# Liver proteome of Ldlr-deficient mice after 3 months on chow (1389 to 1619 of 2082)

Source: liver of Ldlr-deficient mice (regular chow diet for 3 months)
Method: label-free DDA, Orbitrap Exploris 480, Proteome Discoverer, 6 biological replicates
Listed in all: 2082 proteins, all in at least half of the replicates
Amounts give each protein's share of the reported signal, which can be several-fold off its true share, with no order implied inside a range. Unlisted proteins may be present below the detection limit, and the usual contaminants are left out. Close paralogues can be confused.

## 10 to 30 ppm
Abcc6 – ATP-binding cassette sub-family C member 6 [Q9R1S7]
Abcf1 – ATP-binding cassette sub-family F member 1 [Q6P542]
Acp6 – Lysophosphatidic acid phosphatase type 6 [Q8BP40]
Adss2 – Adenylosuccinate synthetase isozyme 2 [P46664]
Afg3l2 – Mitochondrial inner membrane m-AAA protease component AFG3L2 [Q8JZQ2]
Aip – AH receptor-interacting protein [O08915]
Alcam – Activated leukocyte cell adhesion molecule [E9Q4G8]
Anxa1 – Annexin A1 [P10107]
Anxa11 – Annexin A11 [P97384]
Anxa3 – Annexin A3 [O35639]
Arhgdib – Rho GDP-dissociation inhibitor 2 [Q61599]
Arl8b – ADP-ribosylation factor-like protein 8B [Q9CQW2]
Asph – Aspartyl/asparaginyl beta-hydroxylase [Q8CBM2]
Atg3 – Ubiquitin-like-conjugating enzyme ATG3 [Q9CPX6]
Atp13a1 – Endoplasmic reticulum transmembrane helix translocase [Q9EPE9]
Atp6v1c1 – V-type proton ATPase subunit C 1 [Q9Z1G3]
Atp6v1g1 – V-type proton ATPase subunit G 1 [Q9CR51]
Bag3 – BAG family molecular chaperone regulator 3 [Q9JLV1]
Blmh – Bleomycin hydrolase [Q8R016]
Bola2 – BolA-like protein 2 [Q8BGS2]
Ca1 – Carbonic anhydrase 1 [P13634]
Calu – Calumenin [Q6XLQ8]
Cars1 – Cysteine--tRNA ligase, cytoplasmic [Q9ER72]
Cfl2 – Cofilin-2 [P45591]
Ckb – Creatine kinase B-type [Q04447]
Clpx – ATP-dependent Clp protease ATP-binding subunit clpX-like, mitochondrial [Q6P8N8]
Coq7 – 5-demethoxyubiquinone hydroxylase, mitochondrial [A0A140LIF0]
Cpne3 – Copine-3 [Q8BT60]
Csde1 – Cold shock domain-containing protein E1 [Q91W50]
Ctrl – Chymopasin [Q9ER05]
Ctsh – Pro-cathepsin H [P49935]
Cyfip1 – Cytoplasmic FMR1-interacting protein [A0A0R4J119]
Czib – CXXC motif containing zinc binding protein [Q8BHG2]
Dap – Death-associated protein 1 [Q91XC8]
Dcps – m7GpppX diphosphatase [Q9DAR7]
Ddx17 – Probable ATP-dependent RNA helicase DDX17 [Q501J6]
Derl1 – Derlin-1 [Q99J56]
Dhrs7b – Dehydrogenase/reductase SDR family member 7B [Q99J47]
Dnaja2 – DnaJ homolog subfamily A member 2 [Q9QYJ0]
Eea1 – Early endosome antigen 1 [Q8BL66]
Eif2b5 – Translation initiation factor eIF2B subunit epsilon [Q8CHW4]
Eif4h – Eukaryotic translation initiation factor 4H [Q9WUK2]
Eif5b – Eukaryotic translation initiation factor 5B [Q05D44]
Elob – Elongin-B [P62869]
Emc1 – ER membrane protein complex subunit 1 [Z4YJW0]
Emc4 – ER membrane protein complex subunit 4 [Q9CZX9]
Emc7 – Endoplasmic reticulum membrane protein complex subunit 7 [Q9EP72]
Eps15 – Epidermal growth factor receptor substrate 15 [F6W2Q5]
Faah – Fatty-acid amide hydrolase 1 [O08914]
Fermt2 – Fermitin family homolog 2 [Q8CIB5]
Fkbp8 – Peptidyl-prolyl cis-trans isomerase FKBP8 [O35465]
Flot1 – Flotillin [G3UYU4]
Fuom – Fucose mutarotase [F6SJM7]
Fus – RNA-binding protein FUS [G3UXT7]
Gale – UDP-glucose 4-epimerase [Q8R059]
Gart – Trifunctional purine biosynthetic protein adenosine-3 [Q64737]
Get3 – ATPase GET3 [O54984]
Gfm1 – Elongation factor G, mitochondrial [Q8K0D5]
Gmps – GMP synthase [glutamine-hydrolyzing] [Q3THK7]
Gns – N-acetylglucosamine-6-sulfatase [Q8BFR4]
Gpam – Glycerol-3-phosphate acyltransferase 1, mitochondrial [Q61586]
Grcc10 – Protein C10 [O35127]
Gsr – Glutathione reductase, mitochondrial [P47791]
Gstm7 – Glutathione S-transferase Mu 7 [D3YVP6]
H1-5 – Histone H1.5 [P43276]
H2az2 – Histone H2A.V [Q3THW5]
Hacd3 – Very-long-chain (3R)-3-hydroxyacyl-CoA dehydratase 3 [Q8K2C9]
Hmgcs1 – Hydroxymethylglutaryl-CoA synthase, cytoplasmic [Q8JZK9]
Hmox2 – Heme oxygenase (biliverdin-producing) [D3YX62]
Idi1 – Isopentenyl-diphosphate Delta-isomerase 1 [P58044]
Ifitm3 – Interferon-induced transmembrane protein 3 [Q9CQW9]
Ilk – Scaffold protein ILK [O55222]
Isoc2b – Isochorismatase domain-containing protein 2B [Q9DCC7]
Kif13b – Kinesin family member 13B [E9Q4K7]
Kif5b – Kinesin-1 heavy chain [Q61768]
Klc4 – Kinesin light chain 4 [Q9DBS5]
Lgals3 – Galectin-3 [P16110]
Lpp – Lipoma-preferred partner homolog [Q8BFW7]
M6pr – Cation-dependent mannose-6-phosphate receptor [P24668]
Mapk1 – Mitogen-activated protein kinase 1 [P63085]
Mapre1 – Microtubule-associated protein RP/EB family member 1 [Q61166]
Mat2b – Methionine adenosyltransferase 2 subunit beta [Q99LB6]
Mia3 – Transport and Golgi organization protein 1 homolog [Q8BI84]
Micos10 – MICOS complex subunit Mic10 [Q7TNS2]
Mindy1 – Ubiquitin carboxyl-terminal hydrolase MINDY-1 [Q76LS9]
Mocs1 – Molybdenum cofactor biosynthesis protein 1 [Q5RKZ7]
Mrc1 – Macrophage mannose receptor 1 [Q61830]
Mri1 – Methylthioribose-1-phosphate isomerase [Q9CQT1]
Mrps22 – Small ribosomal subunit protein mS22 [Q9CXW2]
Mrps23 – Small ribosomal subunit protein mS23 [Q8VE22]
Mthfsl – 5-formyltetrahydrofolate cyclo-ligase [L7N466]
Myg1 – MYG1 exonuclease [Q9JK81]
Myh8 – Myosin-8 [P13542]
Naca – Nascent polypeptide-associated complex subunit alpha, muscle-specific form [P70670]
Nans – N-acetylneuraminate-9-phosphate synthase [Q99J77]
Nsf – Vesicle-fusing ATPase [P46460]
Nutf2 – Nuclear transport factor 2 [P61971]
Ociad2 – OCIA domain-containing protein 2 [Q9D8W7]
Ostf1 – Osteoclast-stimulating factor 1 [A0A494BA97]
Pabpc4 – Polyadenylate-binding protein [Q91YZ8]
Pabpn1 – Polyadenylate-binding protein 2 [Q8CCS6]
Pafah2 – Platelet-activating factor acetylhydrolase 2, cytoplasmic [Q8VDG7]
Palld – Palladin [Q9ET54]
Parva – Alpha-parvin [Q9EPC1]
Pgm3 – Phosphoacetylglucosamine mutase [Q9CYR6]
Pigr – Polymeric immunoglobulin receptor [O70570]
Pitpnb – Phosphatidylinositol transfer protein beta isoform [Q8JZZ5]
Pitrm1 – Presequence protease, mitochondrial [Q8K411]
Pmpcb – Mitochondrial-processing peptidase subunit beta [Q9CXT8]
Ppt1 – Palmitoyl-protein thioesterase 1 [O88531]
Prelp – Prolargin [Q9JK53]
Proc – Vitamin K-dependent protein C [P33587]
Psmb7 – Proteasome subunit beta type-7 [P70195]
Psmd12 – 26S proteasome non-ATPase regulatory subunit 12 [Q9D8W5]
Q8VE95 – UPF0598 protein C8orf82 homolog
Rala – Ras-related protein Ral-A [P63321]
Rbbp4 – Histone-binding protein RBBP4 [Q60972]
Rbbp7 – Histone-binding protein RBBP7 [Q60973]
Rexo2 – Oligoribonuclease, mitochondrial [Q9D8S4]
Rhot1 – Mitochondrial Rho GTPase 1 [Q8BG51]
Rnpep – Aminopeptidase B [E9PYF1]
Rpl37a – Large ribosomal subunit protein eL43 [P61514]
Ruvbl1 – RuvB-like 1 [P60122]
S100a10 – Protein S100-A10 [P08207]
Scly – Selenocysteine lyase [A0A0R4J069]
Sec13 – Protein SEC13 homolog [Q9D1M0]
Sec24c – Sec24-related gene family, member C (S. cerevisiae) [G3X972]
Sec63 – Translocation protein SEC63 homolog [Q8VHE0]
Sephs1 – Selenide, water dikinase 1 [Q8BH69]
Septin11 – Septin-11 [Q8C1B7]
Sf3b2 – Splicing factor 3B subunit 2 [Q3UJB0]
Sh3bgrl – Adapter Sh3bgrl [Q9JJU8]
Sh3bgrl3 – SH3 domain-binding glutamic acid-rich-like protein 3 [Q91VW3]
Shc1 – SHC-transforming protein 1 [P98083]
Slc26a1 – Sulfate anion transporter 1 [P58735]
Slc67a1 – Solute carrier family 22 member 18 [Q78KK3]
Snrpf – Small nuclear ribonucleoprotein F [P62307]
Snu13 – NHP2-like protein 1 [Q9D0T1]
Snx6 – Sorting nexin-6 [A0A1W2P701]
Ssb – Lupus La protein homolog [P32067]
Stard5 – StAR-related lipid transfer protein 5 [Q9EPQ7]
Stat1 – Signal transducer and activator of transcription [Q99K94]
Stat3 – Signal transducer and activator of transcription 3 [P42227]
Sts – Steryl-sulfatase [P50427]
Tmco1 – Calcium load-activated calcium channel [A0A0A6YVS2]
Tmsb10 – Thymosin beta-10 [A0A0N4SVF0]
Tnpo1 – Transportin-1 [Q3TKD0]
Tomm6 – Mitochondrial import receptor subunit TOM6 homolog [Q9CQN3]
Ube2k – Ubiquitin-conjugating enzyme E2 K [P61087]
Uchl4 – Ubiquitin carboxyl-terminal hydrolase isozyme L4 [P58321]
Ufd1 – Ubiquitin recognition factor in ER-associated degradation protein 1 [P70362]
Uqcr10 – Cytochrome b-c1 complex subunit 9 [Q8R1I1]
Zmpste24 – CAAX prenyl protease 1 homolog [Q80W54]

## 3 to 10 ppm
Acsf3 – Malonate--CoA ligase ACSF3, mitochondrial [Q3URE1]
Akr1b8 – Aldose reductase-related protein 2 [P45377]
Ap1m1 – AP-1 complex subunit mu-1 [P35585]
Appl1 – DCC-interacting protein 13-alpha [Q8K3H0]
Atxn2 – Ataxin-2 [O70305]
Aup1 – Lipid droplet-regulating VLDL assembly factor AUP1 [Q3U3K9]
Capn2 – Calpain-2 catalytic subunit [O08529]
Clint1 – Clathrin interactor 1 [Q5SUH7]
Cops3 – COP9 signalosome complex subunit 3 [O88543]
Cops8 – COP9 signalosome complex subunit 8 [Q8VBV7]
Cp – Ceruloplasmin [G3X8Q5]
Crip2 – Cysteine-rich protein 2 [Q9DCT8]
Cryl1 – Lambda-crystallin homolog [Q99KP3]
Dbnl – Drebrin-like protein [Q62418]
Dhrs7 – Dehydrogenase/reductase SDR family member 7 [A0A1Y7VN19]
Dkc1 – H/ACA ribonucleoprotein complex subunit DKC1 [Q9ESX5]
Drg2 – Developmentally-regulated GTP-binding protein 2 [Q9QXB9]
Enpep – Glutamyl aminopeptidase [P16406]
Epb41 – Protein 4.1 [A2A839]
Epb41l5 – Band 4.1-like protein 5 [Q8BGS1]
Ergic1 – Endoplasmic reticulum-Golgi intermediate compartment protein 1 [A0A494BAK4]
Etfrf1 – Electron transfer flavoprotein regulatory factor 1 [Q91V16]
Faf2 – FAS-associated factor 2 [Q3TDN2]
Fn3krp – Ketosamine-3-kinase [Q8K274]
Gpx4 – Phospholipid hydroperoxide glutathione peroxidase GPX4 [O70325]
Gsn – Gelsolin [P13020]
Hdhd5 – Haloacid dehalogenase-like hydrolase domain-containing 5 [Q91WM2]
Heatr5b – HEAT repeat-containing protein 5B [Q8C547]
Higd1a – HIG1 domain family member 1A, mitochondrial [A0A1L1ST61]
Hnrnpr – Heterogeneous nuclear ribonucleoprotein R [Q8VHM5]
Hnrnpul2 – Heterogeneous nuclear ribonucleoprotein U-like protein 2 [Q00PI9]
Idnk – Gluconate kinase [D3Z4J6]
Ifi35 – Interferon-induced 35 kDa protein homolog [Q9D8C4]
Igha – Immunoglobulin heavy constant alpha [A0A0A6YXW6]
Ighg2b – Immunoglobulin heavy constant gamma 2B [P01867]
Irf3 – Interferon regulatory factor 3 [P70671]
Isca2 – Iron-sulfur cluster assembly 2 homolog, mitochondrial [Q9DCB8]
Lhpp – Phospholysine phosphohistidine inorganic pyrophosphate phosphatase [Q9D7I5]
Lmf1 – Lipase maturation factor 1 [Q3U3R4]
Lrrc47 – Leucine-rich repeat-containing protein 47 [Q505F5]
Lss – Lanosterol synthase [Q8BLN5]
Map4 – Microtubule-associated protein 4 [P27546]
Mtap – S-methyl-5'-thioadenosine phosphorylase [Q9CQ65]
Mug2 – Murinoglobulin-2 [P28666]
Mvk – Mevalonate kinase [Q3UEB4]
Ndufv3 – Complex I-9kD [Q3U422]
Nln – Neurolysin, mitochondrial [Q91YP2]
Nop58 – Nucleolar protein 58 [Q6DFW4]
Npepps – Puromycin-sensitive aminopeptidase [Q11011]
Oxsm – 3-oxoacyl-[acyl-carrier-protein] synthase, mitochondrial [Q9D404]
Pacsin3 – Protein kinase C and casein kinase II substrate protein 3 [Q99JB8]
Pepd – Xaa-Pro dipeptidase [Q11136]
Pfdn4 – Prefoldin subunit 4 [Q3UWL8]
Phyhd1 – Phytanoyl-CoA dioxygenase domain-containing protein 1 [D6RIQ3]
Plbd1 – Phospholipase B-like [A0A0R4J0B2]
Prxl2a – Peroxiredoxin-like 2 activated in M-CSF stimulated monocytes [D3Z398]
Psmb9 – Proteasome subunit beta type-9 [P28076]
Rbbp9 – Serine hydrolase RBBP9 [O88851]
Rdh9 – Cis-retinol/androgen dehydrogenase type 3 [Q8K5C8]
Rmdn2 – Regulator of microtubule dynamics protein 2 [Q8BSE0]
Scamp1 – Secretory carrier-associated membrane protein 1 [Q8K021]
Scamp3 – Secretory carrier-associated membrane protein 3 [O35609]
Serpinc1 – Antithrombin-III [P32261]
Smc1a – Structural maintenance of chromosomes protein 1A [Q9CU62]
Snrnp200 – U5 small nuclear ribonucleoprotein 200 kDa helicase [Q6P4T2]
Soat2 – Sterol O-acyltransferase 2 [O88908]
Srsf5 – Serine/arginine-rich splicing factor 5 [O35326]
Stau1 – Double-stranded RNA-binding protein Staufen homolog 1 [A2A5R8]
Sult1b1 – Sulfotransferase 1B1 [Q9QWG7]
Tfr2 – Transferrin receptor protein 2 [Q9JKX3]
Tln2 – Talin-2 [Q71LX4]
Tmem126a – Transmembrane protein 126A [Q9D8Y1]
Uba5 – Ubiquitin-like modifier-activating enzyme 5 [Q8VE47]
Ubap2l – Ubiquitin-associated protein 2-like [A0A0G2JDV6]
Vnn1 – Pantetheinase [Q9Z0K8]
Vps26a – Vacuolar protein sorting-associated protein 26A [P40336]
Vps4b – Vacuolar protein sorting-associated protein 4B [P46467]
Ylpm1 – YLP motif-containing protein 1 [D3YWX2]